RNF11 RING finger protein 11 in Homo sapiens [Q9Y3C5]

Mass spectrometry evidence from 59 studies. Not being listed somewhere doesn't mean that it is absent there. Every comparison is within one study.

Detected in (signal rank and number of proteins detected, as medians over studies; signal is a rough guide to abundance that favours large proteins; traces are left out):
platelets | #1800 of 3500 (3 studies, 1300 to 1800)
perirhinal cortex | #2400 of 4900 (1 study)
temporal cortex | #2400 of 4800 (2 studies, 2000 to 2800)
blood platelets | #2000 of 3200 (3 studies, 1200 to 2200)
IMR-90 cells | #3300 of 7500 (1 study)
mesenchymal stem cells | #3200 of 6800 (1 study)
substantia nigra | #2800 of 5000 (2 studies, 2500 to 3200)
CA1 region of hippocampus | #2900 of 5300 (1 study)
PEO1 cells | #3200 of 6300 (1 study)
prefrontal cortex | #4000 of 8500 (1 study)
hippocampus | #3200 of 5300 (1 study)
entorhinal cortex | #3200 of 4800 (1 study)
HFFF-TERT fibroblasts (Homo sapiens with human cytomegalovirus) | #4400 of 7300 (1 study)
MCF7 cells | #5000 of 8400 (2 studies, 3900 to 6200)
Huh7 cells | #6000 of 11000 (1 study)
cerebral organoids | #5200 of 7800 (1 study)
K562 cells | #5400 of 7700 (1 study)
foreskin fibroblasts | #6100 of 9000 (1 study)
MIA PaCa-2 cells | #6000 of 8600 (1 study)
1321N1 cells | #6900 of 11000 (1 study)
SK-MEL-28 cells | #7400 of 11000 (1 study)

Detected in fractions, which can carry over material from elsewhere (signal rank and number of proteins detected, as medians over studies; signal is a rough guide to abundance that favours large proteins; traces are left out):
Jurkat cells, SMA-resistant membranes | #390 of 1500 (1 study)
MRC-5 cells, membranes | #620 of 2800 (1 study)
myoblasts, membranes | #690 of 3000 (1 study)
A549 cells, early endosomes (Homo sapiens with Influenza A virus) | #1700 of 7400 (1 study)
A549 cells, late endosomes (Homo sapiens with Influenza A virus) | #1700 of 7200 (1 study)

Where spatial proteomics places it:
plasma membrane (UniProt gives early endosome and recycling endosome) | iNeurons

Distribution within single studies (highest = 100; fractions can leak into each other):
central nervous system cancer cell lines 100, prostate cancer cell lines 66, endometrium cancer cell lines 60, skin cancer cell lines 59, down to thyroid cancer cells 22
fractions of MDA-MB-231 cells: small extracellular vesicles 100, large extracellular vesicles 50, blebbisomes 44, motile vesicles 25

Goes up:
gefitinib (48 h) vs untreated, both with control siRNA — human A431 epidermoid carcinoma cells — 1.3-fold (n=3)
1% O2 vs 20% O2 for 7 days — primary human coronary artery endothelial cells cultured for 7 days — quantified only in 1% O2 (n=5)
Torin plus ATR inhibitor vs Torin alone — cultured human cells (FamC set) — 1.5-fold (n=4)
STM METTL3 inhibitor vs DMSO — cultured human cells — 1.6-fold (n=4)
polychromatophilic stage vs late basophilic stage — FACS-sorted erythroid cells from in vitro differentiation of human CD34+ hematopoietic stem and progenitor cells — 1.9-fold (n=4)
orthochromatic stage vs polychromatophilic stage — FACS-sorted erythroid cells from in vitro differentiation of human CD34+ hematopoietic stem and progenitor cells — 2.2-fold (n=4)
gefitinib-resistant HCC827/GR vs parental HCC827 — human HCC827 lung adenocarcinoma cells — 1.6-fold (n=3)
MG132 vs DMSO in complete medium — human HEK293T cells — 1.9-fold (n=4)
MG132 vs DMSO in cysteine-free medium — human HEK293T cells — 2.1-fold (n=4)
LYSET knockout vs wild type — lysosomes purified from human HEK293T cells — 5.3-fold (n=3)
MG132 (from 2 h after infection) vs no MG132, in vaccinia virus infection at 12 h — human HFFF-TERT fibroblasts — 1.5-fold (n=3)
Torin2 (24 h) vs DMSO — human HMC3 microglial cells — 2.3-fold (n=3)
elesclomol with CuCl2 vs vehicle (DMSO) — human HT-1080 fibrosarcoma cells — 2.1-fold (n=3)
10 mM FAC vs untreated — human Huh7 hepatoma cells — 2.3-fold (n=4)
1 mM FAC with copper vs untreated — human Huh7 hepatoma cells — 1.6-fold (n=4)
10 mM FAC with copper vs untreated — human Huh7 hepatoma cells — 2.7-fold (n=4)
day 7 of differentiation vs day 0 iPSCs — human Ff-I01 iPSCs differentiated into hepatocyte-like cells in 2D culture — 1.9-fold (n=3)
day 9 of differentiation vs day 0 iPSCs — human Ff-I01 iPSCs differentiated into hepatocyte-like cells in 2D culture — 2-fold (n=3)
day 11 of differentiation vs day 0 iPSCs — human Ff-I01 iPSCs differentiated into hepatocyte-like cells in 2D culture — 2.1-fold (n=3)
day 13 of differentiation vs day 0 iPSCs — human Ff-I01 iPSCs differentiated into hepatocyte-like cells in 2D culture — 2.4-fold (n=3)
day 17 of differentiation vs day 0 iPSCs — human Ff-I01 iPSCs differentiated into hepatocyte-like cells in 2D culture — 4.2-fold (n=2)
MYLIP knockdown vs non-targeting control — lysosomes isolated by Lyso-IP from human K562 CRISPRi cells (total lysosomal extract) — 1.4-fold (n=3)
ATP6V1E1 knockdown vs non-targeting control — lysosomes isolated by Lyso-IP from human K562 CRISPRi cells (total lysosomal extract) — 1.4-fold (n=3)
differentiation day 3 (72 h) vs proliferating myoblasts (day -1) — immortalized human KM155C25 skeletal muscle satellite cells — 1.5-fold (n=3)
differentiation day 4 (96 h) vs proliferating myoblasts (day -1) — immortalized human KM155C25 skeletal muscle satellite cells — 1.6-fold (n=3)
palbociclib (7 days) vs DMSO, in serum-containing medium — human MDA-MB-231 breast cancer cells — 1.8-fold (n=2)
palbociclib (7 days) vs DMSO, serum-free medium for the last 24 h — human MDA-MB-231 breast cancer cells — 1.4-fold (n=3)
RMC-7977 (168 h) vs DMSO — human PANC-1 pancreatic cancer cells — 1.6-fold (n=3)
day 8 vs day 0 of neuronal induction, 2D culture — human ReNcell neural stem cells differentiated into neurons — 2-fold (n=2)
day 18 vs day 0 of neuronal induction, 2D culture — human ReNcell neural stem cells differentiated into neurons — 1.7-fold (n=2)
temozolomide for 3 days vs untreated — human U251 glioblastoma cells under continuous temozolomide treatment — 2.2-fold (n=5)
temozolomide for 6 days vs untreated — human U251 glioblastoma cells under continuous temozolomide treatment — 5.6-fold (n=5)
temozolomide for 10 days vs untreated — human U251 glioblastoma cells under continuous temozolomide treatment — 4.2-fold (n=5)
temozolomide for 13 days vs untreated — human U251 glioblastoma cells under continuous temozolomide treatment — 2-fold (n=5)
laminar shear stress vs static — human umbilical vein endothelial cells (HUVEC) cultured under flow or static conditions — 1.8-fold (n=4)

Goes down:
rosiglitazone vs solvent control — adipocytes differentiated in culture from stromal vascular fraction cells of human subcutaneous adipose tissue — 3.3-fold (n=7)
iPSC 201B7 vs parental dermal fibroblasts — human induced pluripotent stem cells 201B7 vs human dermal fibroblasts HDF1388 in culture — 2.4-fold (n=3)
MALAT1 knockdown vs negative control — human LM3 hepatocellular carcinoma cells — quantified only in control (n=3)
MVA infection (12 h) vs mock-infected (12 h) — PMA-differentiated human THP-1 macrophages — 1.4-fold (n=2)
MVA infection with cytosine arabinoside (12 h) vs mock-infected (12 h) — PMA-differentiated human THP-1 macrophages — 1.4-fold (n=2)

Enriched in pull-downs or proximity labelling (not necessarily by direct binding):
FLAG-ACAD11 pull-down vs empty vector control pull-down — anti-FLAG pull-downs from human HEK293 cells — 9.6-fold (n=5)

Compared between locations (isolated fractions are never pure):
microsomes vs cell lysate — human HEK293T cells expressing cleavable epitope-tagged SEC61b — 2.1-fold higher (n=3)
MoVes vs small EVs — extracellular vesicles from human MDA-MB-231 breast cancer cells — 3.8-fold lower (n=3)

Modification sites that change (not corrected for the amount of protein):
S14 phosphorylation (Q9Y3C5): orthochromatic stage vs polychromatophilic stage — FACS-sorted erythroid cells from in vitro differentiation of human CD34+ hematopoietic stem and progenitor cells — 4.1-fold higher (n=4)
S14 phosphorylation (Q9Y3C5): glucagon vs vehicle — human hepatocellular carcinoma cells, phosphopeptide-enriched — 2-fold lower (n=4)
S14 phosphorylation (Q9Y3C5): DYRK1A(WT)-SFB overexpression vs parental — human RPE-1 retinal pigment epithelial cells — 2.6-fold higher (n=4)
S14 phosphorylation (Q9Y3C5): kinase-dead DYRK1A(K188R)-SFB vs wild-type DYRK1A-SFB overexpression — human RPE-1 retinal pigment epithelial cells — 2.2-fold lower (n=4)
S14 phosphorylation (Q9Y3C5): 10 µM L41 (72 h) vs untreated — human U251 glioblastoma cells — 2-fold higher (n=4)
S25 phosphorylation (Q9Y3C5): 2 µM rosiglitazone vs solvent control — differentiated human SGBS adipocytes at day 12 — 6.3-fold higher (n=4)
S25 phosphorylation (Q9Y3C5): differentiated adipocytes (solvent) vs preadipocytes — differentiated human SGBS adipocytes at day 12 vs human SGBS preadipocytes — quantified only in solvent (n=4)
T63 phosphorylation (Q9Y3C5): CRP-XL (10 µg/ml, 5 min) vs resting — washed blood platelets from healthy adult volunteers — 2.9-fold higher (n=5)
Y40 phosphorylation (Q9Y3C5): 10% serum (10 min) vs untreated — human MIA PaCa-2 cells — 24-fold higher (n=4)
Y49 phosphorylation (Q9Y3C5): 10% serum (10 min) vs untreated — human ML-1 cells — 52-fold lower (n=4)